# RCJMB04_6n9 – SERPIN domain-containing protein in Gallus gallus [Q5ZLB6]

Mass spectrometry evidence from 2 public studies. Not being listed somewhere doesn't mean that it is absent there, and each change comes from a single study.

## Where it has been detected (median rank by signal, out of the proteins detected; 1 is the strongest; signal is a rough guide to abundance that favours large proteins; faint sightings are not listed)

breast muscle [no. 840 of 1300 (1 study)]
chondrogenic micromass culture [no. 2600 of 5900 (1 study)]

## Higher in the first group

chondrogenic micromass cultures from chicken embryonic limb bud chondroprogenitor cells | day 15 vs day 1 of chondrogenic culture | 4.2x (n=3)
chondrogenic micromass cultures from chicken embryonic limb bud chondroprogenitor cells | day 6 vs day 1 of chondrogenic culture | 4.1x (n=3)